# DHX8 (RNA helicase) in Sus scrofa

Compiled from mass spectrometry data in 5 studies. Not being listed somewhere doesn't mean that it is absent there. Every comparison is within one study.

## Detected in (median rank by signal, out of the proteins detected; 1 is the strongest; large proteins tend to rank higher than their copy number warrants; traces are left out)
  caudate nucleus; #1700 of 5100 (1 study)
  distal colon; #1900 of 3200 (1 study)
  pituitary gland; #3100 of 6400 (1 study)
  pancreatic ductal organoids; #4800 of 8300 (1 study)
  pancreas; #4800 of 6900 (1 study)